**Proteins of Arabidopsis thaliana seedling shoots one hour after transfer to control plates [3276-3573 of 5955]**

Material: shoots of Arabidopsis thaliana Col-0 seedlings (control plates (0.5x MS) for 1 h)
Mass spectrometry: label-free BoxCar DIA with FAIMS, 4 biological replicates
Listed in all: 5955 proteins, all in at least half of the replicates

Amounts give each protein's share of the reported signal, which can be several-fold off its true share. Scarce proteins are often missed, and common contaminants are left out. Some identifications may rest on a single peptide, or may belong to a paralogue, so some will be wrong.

| gene or accession | protein | amount (ppm) | seen in |
| --- | --- | --- | --- |
| CYTB5-C | Cytochrome B5 isoform C | 24 | 4/4 |
| At3g63390 | Uncharacterized protein At3g63390 | 24 | 3/4 |
| At3g46280 | kinase-like protein | 24 | 4/4 |
| SYP132 | Syntaxin-132 | 24 | 4/4 |
| APY5 | Probable apyrase 5 | 23 | 4/4 |
| OBAP1A | Oil body-associated protein 1A | 23 | 4/4 |
| SYP61 | Syntaxin-61 | 23 | 4/4 |
| At1g30630 | Coatomer subunit epsilon-1 | 23 | 4/4 |
| At1g43560 | Thioredoxin Y2, chloroplastic | 23 | 4/4 |
| LRX5 | Leucine-rich repeat extensin-like protein 5 | 23 | 4/4 |
| AT3G16220 | Putative eukaryotic LigT | 23 | 3/4 |
| LAC7 | Laccase-7 | 23 | 4/4 |
| At1g27190 | Probable inactive receptor kinase At1g27190 | 23 | 4/4 |
| SWAP1 | SUPPRESSOR-OF-WHITE-APRICOT/SURP RNA-binding domain containing protein 1 | 23 | 4/4 |
| AT4G21110 | G10 family protein | 23 | 4/4 |
| FPGS1 | Folylpolyglutamate synthase | 23 | 4/4 |
| At3g20170 | ARM repeat superfamily protein | 23 | 4/4 |
| At1g43690 | ubiquitin interaction motif-containing protein | 23 | 4/4 |
| SYP122 | Syntaxin-122 | 23 | 4/4 |
| COG4 | Conserved oligomeric Golgi complex subunit 4 | 23 | 4/4 |
| At2g03820 | nonsense-mediated mRNA decay NMD3 family protein | 23 | 4/4 |
| AKR4C10 | Aldo-keto reductase family 4 member C10 | 23 | 4/4 |
| XCP2 | Cysteine protease XCP2 | 23 | 3/4 |
| NUP96 | Nuclear pore complex protein NUP96 | 23 | 4/4 |
| RTEL1 | Regulator of telomere elongation helicase 1 homolog | 23 | 4/4 |
| TUBB1 | Tubulin beta-1 chain | 23 | 4/4 |
| AT5G54870.1 | inositol-1%2C4%2C5-trisphosphate 5-phosphatase | 23 | 3/4 |
| AT4G30720.1 | FAD/NAD(P)-binding oxidoreductase family protein | 23 | 4/4 |
| RNC1 | Ribonuclease III domain-containing protein RNC1, chloroplastic | 23 | 4/4 |
| COG5 | Conserved oligomeric Golgi complex subunit 5 | 23 | 4/4 |
| LPAT1 | 1-acyl-sn-glycerol-3-phosphate acyltransferase LPAT1, chloroplastic | 23 | 4/4 |
| WDL5 | Protein WVD2-like 5 | 23 | 4/4 |
| TMN9 | Transmembrane 9 superfamily member 9 | 23 | 4/4 |
| VAD1 | Protein VASCULAR ASSOCIATED DEATH 1, chloroplastic | 23 | 4/4 |
| At1g16210 | coiled-coil protein | 23 | 4/4 |
| ETFA | Electron transfer flavoprotein subunit alpha, mitochondrial | 23 | 4/4 |
| SBT1.3 | Subtilisin-like protease SBT1.3 | 23 | 4/4 |
| RPS26C | Small ribosomal subunit protein eS26x | 23 | 4/4 |
| MUR1 | GDP-mannose 4,6 dehydratase 2 | 23 | 4/4 |
| NUDT23 | Nudix hydrolase 23, chloroplastic | 23 | 4/4 |
| At2g36580 | Pyruvate kinase family protein | 23 | 4/4 |
| FIM1 | Fimbrin-1 | 23 | 4/4 |
| At1g64330 | myosin heavy chain-like protein | 23 | 4/4 |
| PRL1 | Protein pleiotropic regulatory locus 1 | 23 | 4/4 |
| ASK18 | SKP1-like protein 18 | 23 | 4/4 |
| GPX8 | Probable glutathione peroxidase 8 | 23 | 4/4 |
| CPK23 | Calcium-dependent protein kinase 23 | 23 | 4/4 |
| EIN2 | Ethylene-insensitive protein 2 | 23 | 4/4 |
| At3g19240 | Vacuolar import/degradation%2C Vid27-related protein | 23 | 4/4 |
| At2g30270 | Protein LURP-one-related 7 | 23 | 4/4 |
| At3g14920 | Peptide-N4-(N-acetyl-beta-glucosaminyl)asparagine amidase A protein | 23 | 4/4 |
| At3g60440 | Phosphoglycerate mutase family protein | 23 | 4/4 |
| ROPGAP6/ROPGAP7 | Rho GTPase-activating protein 6 | 23 | 4/4 |
| PAF1 | Proteasome subunit alpha type-1-A | 23 | 4/4 |
| At3g23300 | Probable methyltransferase PMT1 | 23 | 4/4 |
| At1g61730 | Probable transcription factor At1g61730 | 23 | 4/4 |
| At5g53330 | Ubiquitin-associated/translation elongation factor EF1B protein | 23 | 4/4 |
| UXS4 | UDP-glucuronic acid decarboxylase 4 | 23 | 4/4 |
| CML12 | Calmodulin-like protein 12 | 23 | 4/4 |
| NANA | Aspartic proteinase NANA, chloroplast | 23 | 4/4 |
| DIT2-2 | Dicarboxylate transporter 2.2, chloroplastic | 23 | 4/4 |
| At3g04650 | FAD/NAD(P)-binding oxidoreductase family protein | 23 | 4/4 |
| ORP3C | Oxysterol-binding protein-related protein 3C | 23 | 4/4 |
| NFYC1/NFYC4 | Nuclear transcription factor Y subunit C-1 | 23 | 4/4 |
| RAF24 | RAF-like serine/threonine-protein kinase 24 | 23 | 4/4 |
| AT1G66410.1 | calmodulin 4 | 23 | 4/4 |
| PSB27-2 | Photosystem II D1 precursor processing protein PSB27-H2, chloroplastic | 23 | 4/4 |
| ERD3 | Probable methyltransferase PMT21 | 23 | 4/4 |
| FUM1 | Fumarate hydratase 1, mitochondrial | 23 | 4/4 |
| AT3G47630 | translocator assembly/maintenance protein | 23 | 4/4 |
| KEU | SNARE-interacting protein KEULE | 23 | 3/4 |
| PTAC5 | Protein disulfide isomerase pTAC5, chloroplastic | 23 | 4/4 |
| JAL4 | Jacalin-related lectin 4 | 23 | 4/4 |
| AT5G66550 | Maf-like protein | 23 | 4/4 |
| At1g20970 | calponin-like domain protein | 23 | 3/4 |
| At2g16630 | Pollen Ole e 1 allergen and extensin family protein | 23 | 4/4 |
| SDH2-1 | Succinate dehydrogenase [ubiquinone] iron-sulfur subunit 1, mitochondrial | 23 | 4/4 |
| AT3G49990.1 | Low temperature viability protein | 23 | 4/4 |
| FMOGS-OX5 | Flavin-containing monooxygenase FMO GS-OX5 | 23 | 3/4 |
| AT3G07180 | GPI transamidase component PIG-S-like protein | 23 | 4/4 |
| NAGLU | Alpha-N-acetylglucosaminidase | 23 | 4/4 |
| NOP5-2 | Probable nucleolar protein 5-2 | 22 | 4/4 |
| AT4G01650 | Polyketide cyclase / dehydrase and lipid transport protein | 22 | 3/4 |
| AT4G22513 | Bifunctional inhibitor/lipid-transfer protein/seed storage 2S albumin superfamily protein | 22 | 4/4 |
| CAP1 | Cyclase-associated protein 1 | 22 | 4/4 |
| ENO3 | Cytosolic enolase 3 | 22 | 4/4 |
| PHT2-1 | Inorganic phosphate transporter 2-1, chloroplastic | 22 | 4/4 |
| CBSDUF6 | DUF21 domain-containing protein At4g33700 | 22 | 4/4 |
| AT2G37020 | Translin family protein | 22 | 4/4 |
| RH18 | DEAD-box ATP-dependent RNA helicase 18 | 22 | 4/4 |
| AXS1 | UDP-D-apiose/UDP-D-xylose synthase 1 | 22 | 4/4 |
| UGT85A2 | UDP-glycosyltransferase 85A2 | 22 | 4/4 |
| At5g56590 | Glucan endo-1,3-beta-glucosidase 13 | 22 | 4/4 |
| AT1G69340 | appr-1-p processing enzyme family protein | 22 | 4/4 |
| ISA3 | Isoamylase 3, chloroplastic | 22 | 4/4 |
| At5g61970 | signal recognition particle-related / SRP-like protein | 22 | 4/4 |
| RPS7 | Small ribosomal subunit protein uS7m | 22 | 4/4 |
| PMEI12 | Pectinesterase inhibitor 12 | 22 | 4/4 |
| THY-1 | Bifunctional dihydrofolate reductase-thymidylate synthase 1 | 22 | 4/4 |
| AT5G16940 | carbon-sulfur lyase | 22 | 4/4 |
| At4g08960 | phosphotyrosyl phosphatase activator (PTPA) family protein | 22 | 3/4 |
| COG1 | Conserved oligomeric Golgi complex subunit 1 | 22 | 4/4 |
| UGT89C1 | Flavonol 7-O-rhamnosyltransferase | 22 | 4/4 |
| PUX10 | Plant UBX domain-containing protein 10 | 22 | 4/4 |
| UBA2C | UBP1-associated protein 2C | 22 | 4/4 |
| AT1G48620.1 | high mobility group A5 | 22 | 4/4 |
| PGIP2 | Polygalacturonase inhibitor 2 | 22 | 4/4 |
| AT1G55980 | FAD/NAD(P)-binding oxidoreductase family protein | 22 | 4/4 |
| DHFS | Dihydrofolate synthetase | 22 | 4/4 |
| XPO1B | Protein EXPORTIN 1B | 22 | 3/4 |
| PIP5K1 | Phosphatidylinositol 4-phosphate 5-kinase 1 | 22 | 4/4 |
| AT5G47860.1 | Gut esterase (DUF1350) | 22 | 4/4 |
| At2g40730 | kinase family with ARM repeat domain-containing protein | 22 | 4/4 |
| PME1 | Pectinesterase 1 | 22 | 4/4 |
| AT5G05570 | transducin family protein / WD-40 repeat family protein | 22 | 4/4 |
| CIA1 | Protein CIA1 | 22 | 4/4 |
| CYOP | Probable cytosolic oligopeptidase A | 22 | 4/4 |
| AT4G22285 | Ubiquitin C-terminal hydrolases superfamily protein | 22 | 4/4 |
| CER26 | Protein ECERIFERUM 26 | 22 | 3/4 |
| At5g05200 | Uncharacterized aarF domain-containing protein kinase At5g05200, chloroplastic | 22 | 4/4 |
| AT5G57120 | nucleolar/coiled-body phosphoprotein | 22 | 4/4 |
| AT3G50590.1 | Transducin/WD40 repeat-like superfamily protein | 22 | 4/4 |
| EMB2750 | Pentatricopeptide repeat-containing protein At3g06430, chloroplastic | 22 | 4/4 |
| LECRK17 | L-type lectin-domain containing receptor kinase I.7 | 22 | 4/4 |
| ndhI | NAD(P)H-quinone oxidoreductase subunit I, chloroplastic | 22 | 4/4 |
| TMK4 | Receptor-like kinase TMK4 | 22 | 4/4 |
| COX6A | Cytochrome c oxidase subunit 6a, mitochondrial | 22 | 4/4 |
| AT3G59500 | Integral membrane HRF1 family protein | 22 | 4/4 |
| OVA2 | Isoleucine--tRNA ligase, chloroplastic/mitochondrial | 22 | 4/4 |
| At5g53140 | Probable protein phosphatase 2C 76 | 22 | 4/4 |
| FBA4 | Fructose-bisphosphate aldolase 4, cytosolic | 22 | 4/4 |
| At3g59040 | Pentatricopeptide repeat-containing protein At3g59040 | 22 | 4/4 |
| TBL10 | Protein trichome birefringence-like 10 | 22 | 4/4 |
| GLCAK1 | Glucuronokinase 1 | 22 | 4/4 |
| UGLYAH | (S)-ureidoglycine aminohydrolase | 22 | 4/4 |
| PPD2 | PsbP domain-containing protein 2, chloroplastic | 22 | 4/4 |
| MCD1 | Protein MULTIPLE CHLOROPLAST DIVISION SITE 1 | 22 | 4/4 |
| At3g04780 | PITH domain-containing protein At3g04780 | 22 | 4/4 |
| AT1G48860.1 | RNA 3'-terminal phosphate cyclase/enolpyruvate transferase%2C alpha/beta | 22 | 4/4 |
| At2g04865 | Protein MAIN-LIKE 2 | 22 | 4/4 |
| AT1G09850.1 | xylem bark cysteine peptidase 3 | 22 | 4/4 |
| TOL6 | TOM1-like protein 6 | 22 | 4/4 |
| RH7 | DEAD-box ATP-dependent RNA helicase 7 | 22 | 4/4 |
| At5g46420 | 16S rRNA processing protein RimM family | 22 | 4/4 |
| CBP60B | Calmodulin-binding protein 60 B | 22 | 4/4 |
| At1g20760 | Calcium-binding EF hand family protein | 22 | 4/4 |
| BGAL9 | Beta-galactosidase 9 | 22 | 4/4 |
| At5g49930 | zinc knuckle (CCHC-type) family protein | 22 | 3/4 |
| NRPB8B | DNA-directed RNA polymerases II, IV and V subunit 8B | 22 | 4/4 |
| CLC-A | Chloride channel protein CLC-a | 22 | 4/4 |
| ABCG32 | ABC transporter G family member 32 | 22 | 4/4 |
| At2g42710 | Ribosomal protein L1p/L10e family | 21 | 4/4 |
| At5g19150 | ATP-dependent (S)-NAD(P)H-hydrate dehydratase | 21 | 4/4 |
| At3g51660 | Tautomerase/MIF superfamily protein | 21 | 4/4 |
| UBL5 | Ubiquitin-like protein 5 | 21 | 4/4 |
| AT5G09620 | Octicosapeptide/Phox/Bem1p family protein | 21 | 4/4 |
| At3g20230 | Ribosomal L18p/L5e family protein | 21 | 4/4 |
| WAV2 | Alpha/beta hydrolase domain-containing protein WAV2 | 21 | 4/4 |
| At5g58410 | E3 ubiquitin-protein ligase listerin | 21 | 4/4 |
| AT1G51160 | SNARE-like superfamily protein | 21 | 4/4 |
| MP3 | Probable steroid-binding protein 3 | 21 | 4/4 |
| PER30 | Peroxidase 30 | 21 | 4/4 |
| CALS12 | Callose synthase 12 | 21 | 4/4 |
| DGS1 | Protein DGS1, mitochondrial | 21 | 4/4 |
| SYP51 | Syntaxin-51 | 21 | 4/4 |
| At1g13820 | alpha/beta-Hydrolases superfamily protein | 21 | 4/4 |
| RPP3B | Large ribosomal subunit protein P3y | 21 | 4/4 |
| AT4G36960 | RNA-binding (RRM/RBD/RNP motifs) family protein | 21 | 4/4 |
| At4g10480 | Nascent polypeptide-associated complex subunit alpha-like protein 4 | 21 | 4/4 |
| UGT73B2 | UDP-glucosyl transferase 73B2 | 21 | 4/4 |
| PER62 | Peroxidase 62 | 21 | 4/4 |
| At3g53970 | Probable proteasome inhibitor | 21 | 4/4 |
| Z-ISO | 15-cis-zeta-carotene isomerase, chloroplastic | 21 | 2/4 |
| At3g25680 | SLH domain protein | 21 | 4/4 |
| HOZ | Non-canonical heme oxygenase HOZ, chloroplastic | 21 | 4/4 |
| SYCO | Cysteine--tRNA ligase, chloroplastic/mitochondrial | 21 | 4/4 |
| At1g61350 | ARM repeat superfamily protein | 21 | 3/4 |
| RD19A | Cysteine protease RD19A | 21 | 4/4 |
| AT4G13550 | putative triglyceride lipase | 21 | 4/4 |
| At2g21530 | SMAD/FHA domain-containing protein | 21 | 4/4 |
| RH22 | DEAD-box ATP-dependent RNA helicase 22 | 21 | 4/4 |
| At1g30910 | Molybdenum cofactor sulfurase family protein | 21 | 4/4 |
| AGD14 | Probable ADP-ribosylation factor GTPase-activating protein AGD14 | 21 | 4/4 |
| At2g25830 | Probable transcriptional regulatory protein At2g25830 | 21 | 4/4 |
| AT3G12640 | RNA binding (RRM/RBD/RNP motifs) family protein | 21 | 4/4 |
| CYTC-1/CYTC-2 | Cytochrome c-1 | 21 | 4/4 |
| PSD3 | Phosphatidylserine decarboxylase proenzyme 3 | 21 | 4/4 |
| AT5G01390 | DNAJ heat shock family protein | 21 | 4/4 |
| PVA12 | Vesicle-associated protein 1-2 | 21 | 4/4 |
| At3g62560 | Ras-related small GTP-binding family protein | 21 | 4/4 |
| PCMP-H61 | Pentatricopeptide repeat-containing protein At5g66520 | 21 | 4/4 |
| RABG3F | Ras-related protein RABG3f | 21 | 4/4 |
| CLASP | CLIP-associated protein | 21 | 4/4 |
| SEH1 | Protein SEH1 | 21 | 4/4 |
| At1g51560 | Pyridoxamine 5'-phosphate oxidase family protein | 21 | 4/4 |
| BIO3-BIO1 | Bifunctional dethiobiotin synthetase/7,8-diamino-pelargonic acid aminotransferase, mitochondrial | 21 | 4/4 |
| At2g22400 | S-adenosyl-L-methionine-dependent methyltransferases superfamily protein | 21 | 4/4 |
| At1g29530 | At1g29530 | 21 | 4/4 |
| SEC8 | Exocyst complex component SEC8 | 21 | 4/4 |
| MDAR4 | Monodehydroascorbate reductase 4, peroxisomal | 21 | 4/4 |
| At5g11330 | FAD/NAD(P)-binding oxidoreductase family protein | 21 | 4/4 |
| CYP97B3 | Cytochrome P450 97B3, chloroplastic | 21 | 4/4 |
| PAT24 | Protein S-acyltransferase 24 | 21 | 4/4 |
| At5g14790 | ARM repeat superfamily protein | 21 | 4/4 |
| At1g07040 | 2-oxoadipate dioxygenase/decarboxylase, chloroplastic | 21 | 4/4 |
| RBP47B' | Polyadenylate-binding protein RBP47B' | 21 | 4/4 |
| AT4G01995 | beta-carotene isomerase D27 | 21 | 4/4 |
| MURE | UDP-N-acetylmuramoyl-L-alanyl-D-glutamate--2,6-diaminopimelate ligase MurE homolog, chloroplastic | 21 | 4/4 |
| At4g13180 | NAD(P)-binding Rossmann-fold superfamily protein | 21 | 4/4 |
| At1g21400 | 2-oxoisovalerate dehydrogenase subunit alpha 1, mitochondrial | 21 | 3/4 |
| SCPL29 | Serine carboxypeptidase-like 29 | 21 | 4/4 |
| CLPB4 | Chaperone protein ClpB4, mitochondrial | 21 | 3/4 |
| UBC30 | Ubiquitin-conjugating enzyme E2 30 | 21 | 3/4 |
| AT1G02080 | transcription regulator | 21 | 4/4 |
| CKB1 | Casein kinase II subunit beta-1 | 21 | 3/4 |
| AGAL2 | Alpha-galactosidase 2 | 21 | 4/4 |
| HHT1 | Omega-hydroxypalmitate O-feruloyl transferase | 21 | 4/4 |
| ATO | Splicing factor SF3a60 homolog | 21 | 4/4 |
| NUP62 | Nuclear pore complex protein NUP62 | 21 | 4/4 |
| AT1G29120 | Hydrolase-like protein family | 21 | 4/4 |
| AT2G25950 | PITH domain protein (DUF1000) | 21 | 4/4 |
| At3g51890 | Clathrin light chain 3 | 21 | 4/4 |
| 4CLL5 | Peroxisomal OPC-8:0-CoA ligase 1 | 21 | 4/4 |
| BGLU22 | Beta-glucosidase 22 | 21 | 4/4 |
| At5g11810 | rhomboid family protein | 21 | 4/4 |
| ECT2 | YTH domain-containing protein ECT2 | 21 | 4/4 |
| TMN7 | Transmembrane 9 superfamily member 7 | 21 | 4/4 |
| AT5G57700 | BNR/Asp-box repeat family protein | 21 | 4/4 |
| ACP1 | Acyl carrier protein 1, chloroplastic | 21 | 4/4 |
| LOX1 | Linoleate 9S-lipoxygenase 1 | 21 | 4/4 |
| UBC36 | Ubiquitin-conjugating enzyme E2 36 | 21 | 4/4 |
| DER2.1 | Derlin-2.1 | 20 | 2/4 |
| SKIP | SNW/SKI-interacting protein | 20 | 4/4 |
| At4g00165 | Putative lipid-binding protein At4g00165 | 20 | 4/4 |
| UBA2 | Ubiquitin-activating enzyme E1 2 | 20 | 4/4 |
| RPL7A | Large ribosomal subunit protein uL30z | 20 | 4/4 |
| At5g23830 | MD-2-related lipid recognition domain-containing protein | 20 | 3/4 |
| AT3G06670.1 | binding protein | 20 | 4/4 |
| At3g03590 | SWIB/MDM2 domain superfamily protein | 20 | 4/4 |
| At5g44390 | Berberine bridge enzyme-like 25 | 20 | 4/4 |
| AT5G16120 | alpha/beta-Hydrolases superfamily protein | 20 | 3/4 |
| CYS4 | Cysteine proteinase inhibitor 4 | 20 | 4/4 |
| At4g29360 | Glucan endo-1,3-beta-glucosidase 12 | 20 | 3/4 |
| OST1B | Dolichyl-diphosphooligosaccharide--protein glycosyltransferase subunit 1B | 20 | 4/4 |
| At3g04480 | endoribonuclease | 20 | 4/4 |
| PAHX | Phytanoyl-CoA dioxygenase | 20 | 4/4 |
| At1g03030 | P-loop containing nucleoside triphosphate hydrolases superfamily protein | 20 | 4/4 |
| AXR4 | Protein AUXIN RESPONSE 4 | 20 | 4/4 |
| B'ALPHA | Serine/threonine protein phosphatase 2A 57 kDa regulatory subunit B' alpha isoform | 20 | 4/4 |
| FAX1 | Protein FATTY ACID EXPORT 1, chloroplastic | 20 | 4/4 |
| ALMT6 | Aluminum-activated malate transporter 6 | 20 | 3/4 |
| AT1G30070 | SGS domain-containing protein | 20 | 4/4 |
| At4g13220 | transmembrane protein | 20 | 3/4 |
| HAG2 | Histone acetyltransferase type B catalytic subunit | 20 | 4/4 |
| At1g28600 | GDSL esterase/lipase At1g28600 | 20 | 4/4 |
| RH12 | DEAD-box ATP-dependent RNA helicase 12 | 20 | 4/4 |
| AT3G22220 | hAT transposon superfamily | 20 | 4/4 |
| CURT1D | Protein CURVATURE THYLAKOID 1D, chloroplastic | 20 | 4/4 |
| UCH2 | Ubiquitin carboxyl-terminal hydrolase 2 | 20 | 4/4 |
| UPL2 | E3 ubiquitin-protein ligase UPL2 | 20 | 4/4 |
| AT3G51270 | protein serine/threonine kinase | 20 | 4/4 |
| GH3.17 | Indole-3-acetic acid-amido synthetase GH3.17 | 20 | 4/4 |
| At1g26470 | chromatin modification-like protein | 20 | 4/4 |
| At1g12010 | 1-aminocyclopropane-1-carboxylate oxidase 3 | 20 | 4/4 |
| AT1G72880 | Survival protein SurE-like phosphatase/nucleotidase | 20 | 4/4 |
| At2g38770 | P-loop containing nucleoside triphosphate hydrolases superfamily protein | 20 | 4/4 |
| PATL6 | Patellin-6 | 20 | 4/4 |
| HDT3 | Histone deacetylase HDT3 | 20 | 4/4 |
| At3g62140 | NEFA-interacting nuclear protein | 20 | 3/4 |
| At4g32130 | ER membrane protein complex subunit 7 homolog | 20 | 3/4 |
| NPF8.1 | Protein NRT1/ PTR FAMILY 8.1 | 20 | 4/4 |
| PER50 | Peroxidase 50 | 20 | 4/4 |
| AT5G14720 | Protein kinase superfamily protein | 20 | 4/4 |
| SDP6 | Glycerol-3-phosphate dehydrogenase SDP6, mitochondrial | 20 | 4/4 |
| COR413IM2 | Cold-regulated 413 inner membrane protein 2, chloroplastic | 20 | 4/4 |
| THE1 | Receptor-like protein kinase THESEUS 1 | 20 | 4/4 |
| BGLU40 | Beta-glucosidase 40 | 20 | 4/4 |
| At5g65250 | transmembrane protein | 20 | 4/4 |
| TOM2A | Tobamovirus multiplication protein 2A | 20 | 4/4 |
| AHA3 | ATPase 3, plasma membrane-type | 20 | 4/4 |
| GAUT9 | Probable galacturonosyltransferase 9 | 20 | 4/4 |
| MCTP6 | Multiple C2 domain and transmembrane region protein 6 | 20 | 4/4 |
| PER3 | Peroxidase 3 | 20 | 4/4 |
| HLB1 | Protein HLB1 | 20 | 4/4 |
| AT4G32930 | Uncharacterized protein | 20 | 3/4 |
| DAPB3 | Dihydrodipicolinate reductase-like protein CRR1, chloroplastic | 20 | 4/4 |
| EXPA15 | Expansin-A15 | 20 | 3/4 |
| RER1B | Protein RER1B | 20 | 4/4 |
| AT5G05480.1 | Peptide-N4-(N-acetyl-beta-glucosaminyl)asparagine amidase A protein | 20 | 4/4 |
| MOR1 | Protein MOR1 | 20 | 4/4 |
| TRX2 | Thioredoxin H2 | 20 | 4/4 |
| At3g21140 | Pyridoxamine 5'-phosphate oxidase family protein | 20 | 4/4 |
| At5g59250 | D-xylose-proton symporter-like 3, chloroplastic | 20 | 4/4 |
| At4g36680 | Small ribosomal subunit protein mL103 (rPPR7) | 20 | 4/4 |
| CCaP1 | Cytosolic calcium-binding protein 1 | 20 | 3/4 |
| AT1G70200.1 | RNA-binding (RRM/RBD/RNP motifs) family protein | 20 | 4/4 |
| VPS53 | Vacuolar protein sorting-associated protein 53 A | 20 | 4/4 |
| At2g25310 | ER membrane protein complex subunit-like protein (DUF2012) | 20 | 4/4 |